== Protein composition of mouse seminal vesicle fluid (rows 1–295 of 886) ==

Seminal vesicle fluid was collected from adult male mice that had been fed diets differing in their balance of protein, carbohydrate and fat, and all diets are combined here. In rodents the seminal vesicles secrete much of the seminal plasma, including proteins that coagulate to form the copulatory plug in the female tract, and factors thought to influence sperm function, female reproductive physiology and offspring development.

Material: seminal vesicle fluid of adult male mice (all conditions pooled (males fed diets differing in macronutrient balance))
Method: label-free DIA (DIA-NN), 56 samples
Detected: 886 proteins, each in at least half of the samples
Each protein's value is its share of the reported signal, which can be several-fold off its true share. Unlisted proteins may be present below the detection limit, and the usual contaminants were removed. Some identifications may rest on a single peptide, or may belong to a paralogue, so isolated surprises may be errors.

Seminal vesicle secretory protein 5 (Svs5) — 320000 ppm
Semg1 — 230000 ppm
Seminal vesicle secretory protein 6 (Svs6) — 130000 ppm
Prostate and testis expressed protein 4 (Pate4) — 94000 ppm, found in 55 of 56
Serine protease inhibitor Kazal-type 1 (Spink1) — 35000 ppm
Sva — 24000 ppm
Aoc1l3 — 23000 ppm
Beta-2-microglobulin (B2m) — 23000 ppm
Prostate and testis expressed protein 14 (Pate14) — 20000 ppm
9530003J23Rik — 20000 ppm
Seminal vesicle secretory protein 3A (Svs3a) — 19000 ppm
Seminal vesicle secretory protein 4 (Svs4) — 14000 ppm
Svs3b — 11000 ppm
Cell adhesion molecule CEACAM10 (Ceacam10) — 7700 ppm
Nucleobindin-2 (Nucb2) — 4800 ppm
Sulfhydryl oxidase 1 (Qsox1) — 3100 ppm
Serine protease inhibitor kazal-like protein, minor form (Spinkl) — 2300 ppm, found in 55 of 56
Glia-derived nexin (Serpine2) — 1500 ppm
Cystatin-C (Cst3) — 870 ppm
Pate6 — 680 ppm
Deoxyribonuclease-2-beta (Dnase2b) — 630 ppm
Albumin (Alb) — 520 ppm
Clusterin (Clu) — 470 ppm
Alpha-1-acid glycoprotein 3 (Orm3) — 420 ppm
Serine protease inhibitor Kazal-type 11 (Spink11) — 330 ppm, found in 55 of 56
Procathepsin L (Ctsl) — 310 ppm
Endoplasmic reticulum chaperone BiP (Hspa5) — 310 ppm
9530053A07Rik — 280 ppm
Urokinase-type plasminogen activator (Plau) — 260 ppm
Elongation factor 1-alpha 1 (Eef1a1) — 200 ppm
WAP four-disulfide core domain protein 15B (Wfdc15b) — 200 ppm, found in 55 of 56
Reticulocalbin-1 (Rcn1) — 190 ppm
Prosaposin (Psap) — 190 ppm
NPC intracellular cholesterol transporter 2 (Npc2) — 180 ppm
Dickkopf-like protein 1 (Dkkl1) — 170 ppm
Protein disulfide-isomerase (P4hb) — 170 ppm
Calreticulin (Calr) — 170 ppm
Peroxiredoxin-6 (Prdx6) — 160 ppm
Calumenin (Calu) — 140 ppm
Sortilin (Sort1) — 130 ppm
Multiple coagulation factor deficiency protein 2 homolog (Mcfd2) — 130 ppm
Superoxide dismutase [Cu-Zn] (Sod1) — 130 ppm
Protein disulfide-isomerase A3 (Pdia3) — 110 ppm
Peptidyl-prolyl cis-trans isomerase B (Ppib) — 110 ppm
Progranulin (Grn) — 100 ppm
Malate dehydrogenase, cytoplasmic (Mdh1) — 98 ppm
Cathepsin B (Ctsb) — 96 ppm
Lysosomal alpha-mannosidase (Man2b1) — 85 ppm
Protein disulfide-isomerase A6 (Pdia6) — 84 ppm
Glutathione S-transferase Mu 2 (Gstm2) — 82 ppm
Endoplasmic reticulum resident protein 44 (Erp44) — 81 ppm
Metalloproteinase inhibitor 1 (Timp1) — 81 ppm
Transcobalamin-2 (Tcn2) — 80 ppm
ERO1-like protein beta (Ero1b) — 78 ppm
2210010C04Rik — 77 ppm
Inorganic pyrophosphatase (Ppa1) — 77 ppm
Large ribosomal subunit protein P2 (Rplp2) — 75 ppm
Cadherin-1 (Cdh1) — 73 ppm
Reticulocalbin-2 (Rcn2) — 67 ppm
Endoplasmin (Hsp90b1) — 67 ppm
Integral membrane protein 2B (Itm2b) — 62 ppm
Cathepsin D (Ctsd) — 61 ppm
Mesencephalic astrocyte-derived neurotrophic factor (Manf) — 59 ppm
Large ribosomal subunit protein P1 (Rplp1) — 58 ppm
Gamma-interferon-inducible lysosomal thiol reductase (Ifi30) — 56 ppm
Selenoprotein F (Selenof) — 55 ppm
DnaJ homolog subfamily B member 9 (Dnajb9) — 55 ppm
45 kDa calcium-binding protein (Sdf4) — 54 ppm
Cysteine dioxygenase type 1 (Cdo1) — 53 ppm
Stress-70 protein, mitochondrial (Hspa9) — 53 ppm, found in 51 of 56
Pate8 — 52 ppm, found in 54 of 56
Nucleotide exchange factor SIL1 (Sil1) — 51 ppm
Keratin, type II cytoskeletal 8 (Krt8) — 48 ppm
Actin, cytoplasmic 2 (Actg1) — 47 ppm, found in 54 of 56
Neutrophil gelatinase-associated lipocalin (Lcn2) — 46 ppm
Protein CREG1 (Creg1) — 45 ppm
Bisphosphoglycerate mutase (Bpgm) — 44 ppm
Cyclic GMP-AMP phosphodiesterase SMPDL3A (Smpdl3a) — 44 ppm
Destrin (Dstn) — 43 ppm
Small ribosomal subunit protein eS19 (Rps19) — 40 ppm
Peptidyl-prolyl cis-trans isomerase FKBP2 (Fkbp2) — 40 ppm
V-type proton ATPase subunit S1 (Atp6ap1) — 39 ppm
Triosephosphate isomerase (Tpi1) — 39 ppm
Protein FAM3B (Fam3b) — 38 ppm
Small ribosomal subunit protein uS10 (Rps20) — 37 ppm, found in 55 of 56
Glutathione S-transferase Mu 1 (Gstm1) — 36 ppm
Peroxiredoxin-1 (Prdx1) — 36 ppm
Phosphatidylethanolamine-binding protein 1 (Pebp1) — 36 ppm, found in 55 of 56
ATP synthase F(1) complex catalytic subunit beta, mitochondrial (Atp5f1b) — 35 ppm
Glucosidase 2 subunit beta (Prkcsh) — 35 ppm
Glutamine synthetase (Glul) — 33 ppm
Small ribosomal subunit protein eS12 (Rps12) — 33 ppm
Heat shock protein beta-1 (Hspb1) — 32 ppm
UDP-GlcNAc:betaGal beta-1,3-N-acetylglucosaminyltransferase 7 (B3gnt7) — 32 ppm
Serotransferrin (Tf) — 31 ppm
Profilin-1 (Pfn1) — 31 ppm
Brip1os — 31 ppm
Heat shock cognate 71 kDa protein (Hspa8) — 30 ppm
Small ribosomal subunit protein eS28 (Rps28) — 30 ppm
Phosphoglycerate kinase 1 (Pgk1) — 30 ppm
14-3-3 protein epsilon (Ywhae) — 30 ppm
Hypoxia up-regulated protein 1 (Hyou1) — 28 ppm
Thioredoxin (Txn) — 28 ppm
Apolipoprotein F (Apof) — 28 ppm
Neutral alpha-glucosidase AB (Ganab) — 28 ppm
Dystroglycan 1 (Dag1) — 27 ppm
Thiosulfate sulfurtransferase (Tst) — 27 ppm, found in 54 of 56
Rarres1 — 26 ppm
Nucleobindin-1 (Nucb1) — 26 ppm
Small ribosomal subunit protein eS21 (Rps21) — 26 ppm, found in 55 of 56
Heterogeneous nuclear ribonucleoproteins A2/B1 (Hnrnpa2b1) — 25 ppm
Elongation factor 2 (Eef2) — 25 ppm
14-3-3 protein zeta/delta (Ywhaz) — 25 ppm
Eukaryotic translation initiation factor 5A-1 (Eif5a) — 24 ppm, found in 53 of 56
Keratin, type I cytoskeletal 18 (Krt18) — 23 ppm
Elongation factor 1-delta (Eef1d) — 23 ppm
Transitional endoplasmic reticulum ATPase (Vcp) — 23 ppm
Gamma-glutamyl hydrolase (Ggh) — 23 ppm
Interleukin-18-binding protein (Il18bp) — 22 ppm
Serine protease inhibitor A3K (Serpina3k) — 22 ppm
Alpha-1-acid glycoprotein 1 (Orm1) — 22 ppm
Large ribosomal subunit protein eL31 (Rpl31) — 21 ppm
Calnexin (Canx) — 21 ppm
env — 21 ppm
Transgelin (Tagln) — 21 ppm, found in 55 of 56
Keratin, type I cytoskeletal 19 (Krt19) — 20 ppm, found in 55 of 56
Protein S100-A6 (S100a6) — 20 ppm, found in 51 of 56
Glutathione hydrolase 1 proenzyme (Ggt1) — 20 ppm
Gm1673 — 20 ppm
Sorbitol dehydrogenase (Sord) — 19 ppm
SH3 domain-binding glutamic acid-rich-like protein 3 (Sh3bgrl3) — 19 ppm
Protein disulfide-isomerase A4 (Pdia4) — 19 ppm
Heat shock 70 kDa protein 13 (Hspa13) — 19 ppm
Alpha-amylase 1 (Amy1) — 18 ppm
Macrophage migration inhibitory factor (Mif) — 18 ppm
D-dopachrome decarboxylase (Ddt) — 18 ppm, found in 53 of 56
Malate dehydrogenase, mitochondrial (Mdh2) — 18 ppm
Sulfite oxidase, mitochondrial (Suox) — 18 ppm
Heat shock protein HSP 90-beta (Hsp90ab1) — 17 ppm, found in 55 of 56
Palmitoyl-protein thioesterase 1 (Ppt1) — 17 ppm
Small ribosomal subunit protein uS14 (Rps29) — 17 ppm, found in 53 of 56
Actin-related protein 3 (Actr3) — 17 ppm, found in 48 of 56
Small ribosomal subunit protein uS2 (Rpsa) — 17 ppm, found in 55 of 56
Transmembrane emp24 domain-containing protein 10 (Tmed10) — 17 ppm, found in 54 of 56
Multiple inositol polyphosphate phosphatase 1 (Minpp1) — 17 ppm
Cofilin-1 (Cfl1) — 17 ppm
Protein transport protein Sec61 subunit gamma (Sec61g) — 17 ppm
Peroxiredoxin-2 (Prdx2) — 16 ppm
Lysozyme C-2 (Lyz2) — 16 ppm, found in 52 of 56
Tropomyosin alpha-1 chain (Tpm1) — 16 ppm, found in 52 of 56
Large ribosomal subunit protein uL10 (Rplp0) — 15 ppm
Transmembrane emp24 domain-containing protein 9 (Tmed9) — 15 ppm
Pyruvate kinase PKM (Pkm) — 15 ppm
Translocon-associated protein subunit alpha (Ssr1) — 15 ppm
Exostosin-like 2 (Extl2) — 15 ppm
Semaphorin-3C (Sema3c) — 15 ppm
Costars family protein ABRACL (Abracl) — 15 ppm, found in 54 of 56
Lysosomal protective protein (Ctsa) — 15 ppm
Alcohol dehydrogenase 1 (Adh1) — 15 ppm
Small ribosomal subunit protein eS25 (Rps25) — 15 ppm, found in 54 of 56
Transaldolase (Taldo1) — 15 ppm
Large ribosomal subunit protein uL11 (Rpl12) — 15 ppm, found in 53 of 56
Ganglioside GM2 activator (Gm2a) — 15 ppm
Transthyretin (Ttr) — 15 ppm
Cysteine-rich protein 1 (Crip1) — 15 ppm, found in 51 of 56
Protein-glutamine gamma-glutamyltransferase 4 (Tgm4) — 15 ppm, found in 54 of 56
Parkinson disease protein 7 homolog (Park7) — 15 ppm
Fructose-bisphosphate aldolase A (Aldoa) — 15 ppm, found in 51 of 56
Fatty acid-binding protein 5 (Fabp5) — 14 ppm, found in 54 of 56
Translocon-associated protein subunit delta (Ssr4) — 14 ppm, found in 55 of 56
Dolichyl-diphosphooligosaccharide--protein glycosyltransferase subunit 2 (Rpn2) — 14 ppm
Aminopeptidase B (Rnpep) — 14 ppm
Peroxiredoxin-4 (Prdx4) — 14 ppm, found in 30 of 56
Sec24d — 14 ppm, found in 44 of 56
Phosphoglycerate mutase 1 (Pgam1) — 14 ppm, found in 55 of 56
N-acetylneuraminate-9-phosphate synthase (Nans) — 14 ppm
Large ribosomal subunit protein uL5 (Rpl11) — 13 ppm
Angiotensin-converting enzyme (Ace) — 13 ppm
Tetraspanin-8 (Tspan8) — 13 ppm
Galectin-3-binding protein (Lgals3bp) — 13 ppm
Peptidyl-prolyl cis-trans isomerase FKBP11 (Fkbp11) — 13 ppm, found in 55 of 56
Interferon alpha/beta receptor 2 (Ifnar2) — 13 ppm
Ubiquitin-fold modifier 1 (Ufm1) — 13 ppm
Aspartate aminotransferase, mitochondrial (Got2) — 13 ppm
Heterogeneous nuclear ribonucleoprotein K (Hnrnpk) — 13 ppm, found in 55 of 56
Myosin light polypeptide 6 (Myl6) — 13 ppm, found in 53 of 56
Copper transport protein ATOX1 (Atox1) — 13 ppm
Protein canopy homolog 2 (Cnpy2) — 13 ppm
Folate receptor alpha (Folr1) — 13 ppm
Renin receptor (Atp6ap2) — 12 ppm
Endoplasmic reticulum resident protein 29 (Erp29) — 12 ppm
Chitinase domain-containing protein 1 (Chid1) — 12 ppm
10 kDa heat shock protein, mitochondrial (Hspe1) — 12 ppm, found in 55 of 56
Small ribosomal subunit protein uS7 (Rps5) — 12 ppm, found in 53 of 56
Laminin subunit gamma-2 (Lamc2) — 12 ppm
Elongation factor 1-gamma (Eef1g) — 12 ppm, found in 54 of 56
Beta-galactosidase (Glb1) — 12 ppm
Leucine-rich repeat-containing protein 59 (Lrrc59) — 12 ppm, found in 53 of 56
Cysteine and glycine-rich protein 1 (Csrp1) — 12 ppm, found in 52 of 56
Dolichyl-diphosphooligosaccharide--protein glycosyltransferase subunit 1 (Rpn1) — 12 ppm
Apolipoprotein A-I (Apoa1) — 12 ppm, found in 55 of 56
Gelsolin (Gsn) — 11 ppm, found in 52 of 56
Nucleolin (Ncl) — 11 ppm, found in 54 of 56
Cathepsin Z (Ctsz) — 11 ppm
Large ribosomal subunit protein uL22 (Rpl17) — 11 ppm, found in 49 of 56
Thioredoxin domain-containing protein 5 (Txndc5) — 11 ppm
Barrier-to-autointegration factor (Banf1) — 11 ppm, found in 55 of 56
Carbonic anhydrase 2 (Ca2) — 11 ppm
Peroxiredoxin-5, mitochondrial (Prdx5) — 11 ppm
Thioredoxin-dependent peroxide reductase, mitochondrial (Prdx3) — 11 ppm
Alpha-aminoadipic semialdehyde dehydrogenase (Aldh7a1) — 11 ppm, found in 54 of 56
Acid ceramidase (Asah1) — 11 ppm
Glyoxalase domain-containing protein 4 (Glod4) — 10 ppm, found in 44 of 56
Small ribosomal subunit protein uS15 (Rps13) — 10 ppm, found in 54 of 56
Transmembrane emp24 domain-containing protein 2 (Tmed2) — 10 ppm
Rho GDP-dissociation inhibitor 1 (Arhgdia) — 10 ppm, found in 54 of 56
Large ribosomal subunit protein eL22 (Rpl22) — 10 ppm, found in 49 of 56
14-3-3 protein gamma (Ywhag) — 10 ppm, found in 29 of 56
Hemopexin (Hpx) — 10 ppm
60 kDa heat shock protein, mitochondrial (Hspd1) — 10 ppm, found in 53 of 56
ADP/ATP translocase 2 (Slc25a5) — 9.8 ppm, found in 54 of 56
Heat shock protein HSP 90-alpha (Hsp90aa1) — 9.7 ppm
Small ribosomal subunit protein RACK1 (Rack1) — 9.7 ppm, found in 54 of 56
Prostaglandin reductase 1 (Ptgr1) — 9.6 ppm
Cathepsin F (Ctsf) — 9.4 ppm
Complement component 1 Q subcomponent-binding protein, mitochondrial (C1qbp) — 9.3 ppm, found in 54 of 56
Methylmalonate-semialdehyde/malonate-semialdehyde dehydrogenase [acylating], mitochondrial (Aldh6a1) — 9.3 ppm, found in 55 of 56
Aconitate hydratase, mitochondrial (Aco2) — 9.3 ppm, found in 54 of 56
Glutathione S-transferase P 1 (Gstp1) — 9.2 ppm, found in 46 of 56
Torsin-1B (Tor1b) — 9.2 ppm
Insulin-degrading enzyme (Ide) — 9.1 ppm, found in 52 of 56
Dolichyl-diphosphooligosaccharide--protein glycosyltransferase 48 kDa subunit (Ddost) — 9.1 ppm, found in 54 of 56
Alpha-1-antitrypsin 1-4 (Serpina1d) — 9.1 ppm, found in 53 of 56
Large ribosomal subunit protein uL23 (Rpl23a) — 9 ppm, found in 47 of 56
Large ribosomal subunit protein eL38 (Rpl38) — 9 ppm, found in 53 of 56
Lactoperoxidase (Lpo) — 8.8 ppm
Renin-1 (Ren1) — 8.7 ppm, found in 53 of 56
DnaJ homolog subfamily C member 3 (Dnajc3) — 8.5 ppm
UMP-CMP kinase (Cmpk1) — 8.5 ppm
Cytochrome b5 type B (Cyb5b) — 8.5 ppm, found in 51 of 56
Small ribosomal subunit protein eS7 (Rps7) — 8.5 ppm, found in 54 of 56
Translationally-controlled tumor protein (Tpt1) — 8.4 ppm, found in 49 of 56
Leukemia inhibitory factor receptor (Lifr) — 8.4 ppm
Transgelin-2 (Tagln2) — 8.2 ppm, found in 54 of 56
Phosphomannomutase 2 (Pmm2) — 8.1 ppm
Hyaluronan and proteoglycan link protein 4 (Hapln4) — 8.1 ppm
Signal peptidase complex subunit 3 (Spcs3) — 8 ppm
Cytochrome c oxidase subunit 5A, mitochondrial (Cox5a) — 7.9 ppm, found in 53 of 56
Acyl-CoA-binding protein (Dbi) — 7.9 ppm, found in 33 of 56
L-lactate dehydrogenase A chain (Ldha) — 7.8 ppm
Staphylococcal nuclease domain-containing protein 1 (Snd1) — 7.7 ppm, found in 55 of 56
Prostasin (Prss8) — 7.5 ppm
Phosphoserine aminotransferase (Psat1) — 7.5 ppm, found in 55 of 56
Galectin-1 (Lgals1) — 7.4 ppm, found in 53 of 56
Lipolysis-stimulated lipoprotein receptor (Lsr) — 7.4 ppm
Protein OS-9 (Os9) — 7.3 ppm
Beta-glucuronidase (Gusb) — 7.3 ppm
Cytochrome c oxidase subunit 7A2, mitochondrial (Cox7a2) — 7.2 ppm, found in 47 of 56
Signal peptidase complex subunit 2 (Spcs2) — 7.1 ppm, found in 50 of 56
Polyadenylate-binding protein 1 (Pabpc1) — 7 ppm, found in 46 of 56
Protein ERGIC-53 (Lman1) — 7 ppm
Peptidyl-prolyl cis-trans isomerase A (Ppia) — 7 ppm, found in 53 of 56
Twisted gastrulation protein homolog 1 (Twsg1) — 6.9 ppm
Cytosolic non-specific dipeptidase (Cndp2) — 6.8 ppm, found in 53 of 56
Sval2 — 6.7 ppm
Phosphoenolpyruvate carboxykinase [GTP], mitochondrial (Pck2) — 6.7 ppm, found in 51 of 56
Glutaredoxin-1 (Glrx) — 6.7 ppm, found in 55 of 56
Chloride intracellular channel protein 4 (Clic4) — 6.7 ppm, found in 53 of 56
Annexin A5 (Anxa5) — 6.6 ppm, found in 48 of 56
Ubiquitin-conjugating enzyme E2 N (Ube2n) — 6.6 ppm, found in 53 of 56
Cytochrome c oxidase subunit NDUFA4 (Ndufa4) — 6.6 ppm, found in 51 of 56
Aldo-keto reductase family 1 member A1 (Akr1a1) — 6.5 ppm, found in 55 of 56
Adenosine 5'-monophosphoramidase HINT1 (Hint1) — 6.5 ppm, found in 46 of 56
Naca — 6.5 ppm, found in 51 of 56
Cytochrome c oxidase subunit 4 isoform 1, mitochondrial (Cox4i1) — 6.5 ppm, found in 51 of 56
Eukaryotic initiation factor 4A-I (Eif4a1) — 6.5 ppm, found in 51 of 56
H2bc22 — 6.4 ppm, found in 38 of 56
High mobility group protein B1 (Hmgb1) — 6.4 ppm, found in 51 of 56
Isocitrate dehydrogenase [NADP] cytoplasmic (Idh1) — 6.3 ppm, found in 55 of 56
Tumor protein D52 (Tpd52) — 6.3 ppm, found in 55 of 56
Aldehyde dehydrogenase 1A1 (Aldh1a1) — 6.3 ppm, found in 46 of 56
Macrophage-capping protein (Capg) — 6.2 ppm, found in 49 of 56
Laminin subunit gamma-1 (Lamc1) — 6.2 ppm
Amino acid transporter heavy chain SLC3A2 (Slc3a2) — 6.2 ppm
UDP-glucose:glycoprotein glucosyltransferase 1 (Uggt1) — 6.2 ppm
Coatomer subunit beta (Copb1) — 6.1 ppm, found in 52 of 56
Membrane-associated progesterone receptor component 1 (Pgrmc1) — 6.1 ppm, found in 53 of 56
Prothymosin alpha (Ptma) — 6.1 ppm, found in 49 of 56
Spermidine synthase (Srm) — 6.1 ppm, found in 53 of 56
14-3-3 protein theta (Ywhaq) — 6 ppm, found in 52 of 56
Heterogeneous nuclear ribonucleoprotein A/B (Hnrnpab) — 5.9 ppm, found in 54 of 56
Glycerol-3-phosphate phosphatase (Pgp) — 5.8 ppm, found in 55 of 56
Desmocollin-2 (Dsc2) — 5.8 ppm
Lactoylglutathione lyase (Glo1) — 5.8 ppm, found in 50 of 56
Ubiquitin-conjugating enzyme E2 L3 (Ube2l3) — 5.7 ppm, found in 51 of 56

The most abundant proteins are the seminal vesicle secretory proteins (Svs3a, Svs3b, Svs4, Svs5, Svs6) and Semg1, together with Pate-family proteins, which are characteristic seminal vesicle products involved in copulatory plug formation and sperm interaction. Kazal-type serine protease inhibitors (Spink1, Spinkl, Spink11) and Serpine2 also rank highly, as do ER folding proteins such as BiP, calreticulin and protein disulfide-isomerases, consistent with a highly secretory epithelium. Serum proteins such as albumin are present but at low levels. Values are each protein's share of total measured intensity, not absolute amounts.